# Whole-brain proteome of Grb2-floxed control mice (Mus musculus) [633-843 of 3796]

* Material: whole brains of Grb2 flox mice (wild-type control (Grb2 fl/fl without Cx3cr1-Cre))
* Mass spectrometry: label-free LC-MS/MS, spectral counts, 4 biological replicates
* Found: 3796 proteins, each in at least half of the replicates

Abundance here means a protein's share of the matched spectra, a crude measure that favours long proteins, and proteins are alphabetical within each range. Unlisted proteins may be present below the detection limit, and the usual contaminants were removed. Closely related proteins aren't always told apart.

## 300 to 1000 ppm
* Abce1 – ATP-binding cassette sub-family E member 1 [P61222]
* Abi2 – Abl interactor 2 [P62484]
* Acaa2 – 3-ketoacyl-CoA thiolase, mitochondrial [Q8BWT1]
* Acadl – Long-chain specific acyl-CoA dehydrogenase, mitochondrial [P51174]
* Acadvl – Very long-chain specific acyl-CoA dehydrogenase, mitochondrial [P50544]
* Acat2 – Acetyl-CoA acetyltransferase, cytosolic [Q8CAY6]
* Actn1 – Alpha-actinin-1 [Q7TPR4]
* Adap1 – ArfGAP with dual PH domains 1 [E9PY16]
* Afdn – Afadin [Q9QZQ1]
* Agap2 – Arf-GAP with GTPase, ANK repeat and PH domain-containing protein 2 [Q3UHD9]
* Agl – Glycogen debranching enzyme [F8VPN4]
* Ak3 – GTP:AMP phosphotransferase AK3, mitochondrial [Q9WTP7]
* Akr1b1 – Aldo-keto reductase family 1 member B1 [P45376]
* Aldh7a1 – Alpha-aminoadipic semialdehyde dehydrogenase [Q9DBF1]
* Ank3 – Ankyrin-3 [G5E8K5]
* App – Amyloid-beta precursor protein [P12023]
* Arcn1 – Coatomer subunit delta [Q5XJY5]
* Arfgap1 – ADP-ribosylation factor GTPase-activating protein 1 [Q9EPJ9]
* Arfgef1 – Brefeldin A-inhibited guanine nucleotide-exchange protein 1 [G3X9K3]
* Asap1 – Arf-GAP with SH3 domain, ANK repeat and PH domain-containing protein 1 [Q9QWY8]
* Asrgl1 – Isoaspartyl peptidase/L-asparaginase [Q8C0M9]
* Atic – Bifunctional purine biosynthesis protein ATIC [Q9CWJ9]
* Atp6v0d1 – V-type proton ATPase subunit d 1 [P51863]
* Atp6v1d – V-type proton ATPase subunit D [P57746]
* Atp8a1 – Phospholipid-transporting ATPase IA [P70704]
* Atxn10 – Ataxin-10 [P28658]
* Cadm2 – Cell adhesion molecule 2 [Q8BLQ9]
* Cadm3 – Cell adhesion molecule 3 [Q99N28]
* Capn2 – Calpain-2 catalytic subunit [O08529]
* Ccar2 – Cell cycle and apoptosis regulator protein 2 [Q8VDP4]
* Cdc42 – Cell division control protein 42 homolog [P60766]
* Cdc42bpb – Serine/threonine-protein kinase MRCK beta [Q7TT50]
* Cep170 – Centrosomal protein of 170 kDa [Q6A065]
* Ckap4 – Cytoskeleton-associated protein 4 [Q8BMK4]
* Cltb – Clathrin light chain B [Q6IRU5]
* Copb2 – Coatomer subunit beta' [O55029]
* Cops2 – COP9 signalosome complex subunit 2 [P61202]
* Cops4 – COP9 signalosome complex subunit 4 [O88544]
* Coro1c – Coronin-1C [Q9WUM4]
* Cox4i1 – Cytochrome c oxidase subunit 4 isoform 1, mitochondrial [P19783]
* Crk – Adapter molecule crk [Q64010]
* Csnk2a1 – Casein kinase II subunit alpha [Q60737]
* Cul3 – Cullin-3 [Q9JLV5]
* Cxadr – Coxsackievirus and adenovirus receptor homolog [P97792]
* Dip2c – Disco interacting protein 2 homolog C [E9PWR4]
* Dlg1 – Disks large homolog 1 [Q811D0]
* Dlst – Dihydrolipoyllysine-residue succinyltransferase component of 2-oxoglutarate dehydrogenase complex, mitochondrial [Q9D2G2]
* Dnaja2 – DnaJ homolog subfamily A member 2 [Q9QYJ0]
* Eef1b – Elongation factor 1-beta [O70251]
* Eef1d – Elongation factor 1-delta [P57776]
* Ehd1 – EH domain-containing protein 1 [Q9WVK4]
* Eif2s3x – Eukaryotic translation initiation factor 2 subunit 3, X-linked [Q9Z0N1]
* Eif3l – Eukaryotic translation initiation factor 3 subunit L [Q8QZY1]
* Eif4g3 – Eukaryotic translation initiation factor 4 gamma 3 [Q80XI3]
* Eif5a – Eukaryotic translation initiation factor 5A-1 [P63242]
* Erc1 – ELKS/Rab6-interacting/CAST family member 1 [Q99MI1]
* Etf1 – Eukaryotic peptide chain release factor subunit 1 [Q8BWY3]
* Etfb – Electron transfer flavoprotein subunit beta [Q9DCW4]
* Etfdh – Electron transfer flavoprotein-ubiquinone oxidoreductase, mitochondrial [Q921G7]
* Exoc4 – Exocyst complex component 4 [O35382]
* Fdps – Farnesyl pyrophosphate synthase [Q920E5]
* Fermt2 – Fermitin family homolog 2 [Q8CIB5]
* Flna – Filamin-A [Q8BTM8]
* Fry – Protein furry homolog [E9Q8I9]
* Fus – RNA-binding protein FUS [P56959]
* Gad1 – Glutamate decarboxylase 1 [P48318]
* Gad2 – Glutamate decarboxylase 2 [P48320]
* Gatd3 – Glutamine amidotransferase-like class 1 domain-containing protein 3, mitochondrial [Q9D172]
* Gfap – Glial fibrillary acidic protein [P03995]
* Git1 – ARF GTPase-activating protein GIT1 [Q68FF6]
* Glo1 – Lactoylglutathione lyase [Q9CPU0]
* Gphn – Gephyrin [Q8BUV3]
* Gsn – Gelsolin [P13020]
* Hars1 – Histidine--tRNA ligase, cytoplasmic [Q61035]
* Hip1r – Huntingtin-interacting protein 1-related protein [Q9JKY5]
* Hmgcs1 – Hydroxymethylglutaryl-CoA synthase, cytoplasmic [Q8JZK9]
* Hnrnpc – Heterogeneous nuclear ribonucleoproteins C1/C2 [Q9Z204]
* Hnrnpul2 – Heterogeneous nuclear ribonucleoprotein U-like protein 2 [Q00PI9]
* Hp1bp3 – Heterochromatin protein 1-binding protein 3 [Q3TEA8]
* Hpca – Neuron-specific calcium-binding protein hippocalcin [P84075]
* Hprt1 – Hypoxanthine-guanine phosphoribosyltransferase [P00493]
* Hsd17b4 – Peroxisomal multifunctional enzyme type 2 [P51660]
* Hspa2 – Heat shock-related 70 kDa protein 2 [P17156]
* Icam5 – Intercellular adhesion molecule 5 [Q60625]
* Ilf2 – Interleukin enhancer-binding factor 2 [Q9CXY6]
* Iqsec1 – IQ motif and SEC7 domain-containing protein 1 [Q8R0S2]
* Itsn1 – Intersectin-1 [Q9Z0R4]
* Kars1 – Lysine--tRNA ligase [Q99MN1]
* Kctd12 – BTB/POZ domain-containing protein KCTD12 [Q6WVG3]
* Ktn1 – Kinectin [Q61595]
* Lancl2 – LanC-like protein 2 [Q9JJK2]
* Lmna – Prelamin-A/C [P48678]
* Lmnb1 – Lamin-B1 [P14733]
* Mag – Myelin-associated glycoprotein [P20917]
* Map2k4 – Dual specificity mitogen-activated protein kinase kinase 4 [P47809]
* Map7d1 – MAP7 domain-containing protein 1 [A2AJI0]
* Mapre2 – Microtubule-associated protein RP/EB family member 2 [Q8R001]
* Mark1 – Serine/threonine-protein kinase MARK1 [Q8VHJ5]
* Mthfd1l – Monofunctional C1-tetrahydrofolate synthase, mitochondrial [Q3V3R1]
* Myo18a – Unconventional myosin-XVIIIa [Q9JMH9]
* Myo5a – Unconventional myosin-Va [Q99104]
* Ncald – Neurocalcin-delta [Q91X97]
* Nceh1 – Neutral cholesterol ester hydrolase 1 [Q8BLF1]
* Ndrg3 – Protein NDRG3 [Q9QYF9]
* Ndufa10 – NADH dehydrogenase [ubiquinone] 1 alpha subcomplex subunit 10, mitochondrial [Q99LC3]
* Ndufs2 – NADH dehydrogenase [ubiquinone] iron-sulfur protein 2, mitochondrial [Q91WD5]
* Ndufs3 – NADH dehydrogenase [ubiquinone] iron-sulfur protein 3, mitochondrial [Q9DCT2]
* Ndufv1 – NADH dehydrogenase [ubiquinone] flavoprotein 1, mitochondrial [Q91YT0]
* Necap1 – Adaptin ear-binding coat-associated protein 1 [Q9CR95]
* Ngef – Ephexin-1 [Q8CHT1]
* Nomo1 – BOS complex subunit NOMO1 [Q6GQT9]
* Nono – Non-POU domain-containing octamer-binding protein [Q99K48]
* Nrxn3 – Neurexin-3 [Q6P9K9]
* Nt5dc3 – 5'-nucleotidase domain-containing protein 3 [Q3UHB1]
* Nucb1 – Nucleobindin-1 [Q02819]
* Ola1 – Obg-like ATPase 1 [Q9CZ30]
* Pa2g4 – Proliferation-associated protein 2G4 [P50580]
* Pdcd6ip – Programmed cell death 6-interacting protein [Q9WU78]
* Pdia6 – Protein disulfide-isomerase A6 [Q922R8]
* Phactr1 – Phosphatase and actin regulator 1 [Q2M3X8]
* Phb2 – Prohibitin-2 [O35129]
* Phgdh – D-3-phosphoglycerate dehydrogenase [Q61753]
* Phyhip – Phytanoyl-CoA hydroxylase-interacting protein [Q8K0S0]
* Pitpnm1 – Membrane-associated phosphatidylinositol transfer protein 1 [O35954]
* Plaa – Phospholipase A-2-activating protein [P27612]
* Plppr4 – Phospholipid phosphatase-related protein type 4 [Q7TME0]
* Ppme1 – Protein phosphatase methylesterase 1 [Q8BVQ5]
* Ppp1r1b – Protein phosphatase 1 regulatory subunit 1B [Q60829]
* Ppp5c – Serine/threonine-protein phosphatase 5 [Q60676]
* Prps1 – Ribose-phosphate pyrophosphokinase 1 [Q9D7G0]
* Prune1 – Exopolyphosphatase PRUNE1 [Q8BIW1]
* Psma6 – Proteasome subunit alpha type-6 [Q9QUM9]
* Psma7 – Proteasome subunit alpha type-7 [Q9Z2U0]
* Psmb5 – Proteasome subunit beta type-5 [O55234]
* Psmd12 – 26S proteasome non-ATPase regulatory subunit 12 [Q9D8W5]
* Psmd13 – 26S proteasome non-ATPase regulatory subunit 13 [Q9WVJ2]
* Psmd7 – 26S proteasome non-ATPase regulatory subunit 7 [P26516]
* Ptbp2 – Polypyrimidine tract-binding protein 2 [Q91Z31]
* Ptpn11 – Tyrosine-protein phosphatase non-receptor type 11 [P35235]
* Ptprs – Receptor-type tyrosine-protein phosphatase S [B0V2N1]
* Pura – Transcriptional activator protein Pur-alpha [P42669]
* Qdpr – Dihydropteridine reductase [Q8BVI4]
* Rab10 – Ras-related protein Rab-10 [P61027]
* Rab3gap2 – Rab3 GTPase-activating protein non-catalytic subunit [Q8BMG7]
* Rab5c – Ras-related protein Rab-5C [P35278]
* Rap1b – Ras-related protein Rap-1b [Q99JI6]
* Rap1gap – Rap1 GTPase-activating protein 1 [A2ALS5]
* Rhot1 – Mitochondrial Rho GTPase 1 [Q8BG51]
* Rpl10 – Large ribosomal subunit protein uL16 [Q6ZWV3]
* Rpl17 – Large ribosomal subunit protein uL22 [Q9CPR4]
* Rpl23a – Large ribosomal subunit protein uL23 [P62751]
* Rplp2 – Large ribosomal subunit protein P2 [P99027]
* Rps12 – Small ribosomal subunit protein eS12 [P63323]
* Rps17 – Small ribosomal subunit protein eS17 [P63276]
* Rps5 – Small ribosomal subunit protein uS7 [P97461]
* Rps7 – Small ribosomal subunit protein eS7 [P62082]
* Rps8 – Small ribosomal subunit protein eS8 [P62242]
* Rps9 – Small ribosomal subunit protein uS4 [Q6ZWN5]
* Scai – Protein SCAI [Q8C8N2]
* Sec24c – SEC24 homolog C, COPII coat complex component [G3X972]
* Sfxn5 – Sideroflexin-5 [Q925N0]
* Sh3glb2 – Endophilin-B2 [Q8R3V5]
* Skp1 – S-phase kinase-associated protein 1 [Q9WTX5]
* Slc1a4 – Neutral amino acid transporter A [O35874]
* Slc6a11 – Sodium- and chloride-dependent GABA transporter 3 [P31650]
* Slc8a2 – Sodium/calcium exchanger 2 [Q8K596]
* Snrnp200 – U5 small nuclear ribonucleoprotein 200 kDa helicase [Q6P4T2]
* Snx1 – Sorting nexin-1 [Q9WV80]
* Snx2 – Sorting nexin-2 [Q9CWK8]
* Sod2 – Superoxide dismutase [Mn], mitochondrial [P09671]
* Spr – Sepiapterin reductase [Q64105]
* Srm – Spermidine synthase [Q64674]
* Srr – Serine racemase [Q9QZX7]
* St13 – Hsc70-interacting protein [Q99L47]
* Stmn1 – Stathmin [P54227]
* Strn – Striatin [O55106]
* Sugt1 – Protein SGT1 homolog [Q9CX34]
* Syngap1 – Ras/Rap GTPase-activating protein SynGAP [F6SEU4]
* Tardbp – TAR DNA-binding protein 43 [Q921F2]
* Tars1 – Threonine--tRNA ligase 1, cytoplasmic [Q9D0R2]
* Tbcd – Tubulin-specific chaperone D [Q8BYA0]
* Tfrc – Transferrin receptor protein 1 [Q62351]
* Tmod2 – Tropomodulin-2 [Q9JKK7]
* Tnpo2 – Transportin-2 [Q99LG2]
* Tpt1 – Translationally-controlled tumor protein [P63028]
* Trap1 – Heat shock protein 75 kDa, mitochondrial [Q9CQN1]
* Trim3 – Tripartite motif-containing protein 3 [Q9R1R2]
* Tuba4a – Tubulin alpha-4A chain [P68368]
* Txn – Thioredoxin [P10639]
* Ubap2l – Ubiquitin-associated protein 2-like [Q80X50]
* Ube2v2 – Ubiquitin-conjugating enzyme E2 variant 2 [Q9D2M8]
* Ugp2 – UTP--glucose-1-phosphate uridylyltransferase [Q91ZJ5]
* Uqcrfs1 – Cytochrome b-c1 complex subunit Rieske, mitochondrial [Q9CR68]
* Vdac2 – Non-selective voltage-gated ion channel VDAC2 [Q60930]
* Xpnpep1 – Xaa-Pro aminopeptidase 1 [Q6P1B1]

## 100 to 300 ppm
* Acaa1a – 3-ketoacyl-CoA thiolase A, peroxisomal [Q921H8]
* Anp32a – Acidic leucine-rich nuclear phosphoprotein 32 family member A [O35381]
* C1qbp – Complement component 1 Q subcomponent-binding protein, mitochondrial [O35658]
* Capza2 – F-actin-capping protein subunit alpha-2 [P47754]
* Clptm1 – Putative lipid scramblase CLPTM1 [Q8VBZ3]
* Cul4b – Cullin-4B [A2A432]
* Fsd1 – Fibronectin type III and SPRY domain-containing protein 1 [Q7TPM6]
* Itpr1 – Inositol 1,4,5-trisphosphate-gated calcium channel ITPR1 [P11881]
* Maoa – Amine oxidase [flavin-containing] A [Q64133]
* Pdxp – Chronophin [P60487]
* Ppp1r12a – Protein phosphatase 1 regulatory subunit 12A [Q9DBR7]
* Prdx3 – Thioredoxin-dependent peroxide reductase, mitochondrial [P20108]
* Prkacb – cAMP-dependent protein kinase catalytic subunit beta [P68181]
* Rpl26 – Large ribosomal subunit protein uL24 [P61255]
* Rps14 – Small ribosomal subunit protein uS11 [P62264]
* Snx27 – Sorting nexin-27 [Q3UHD6]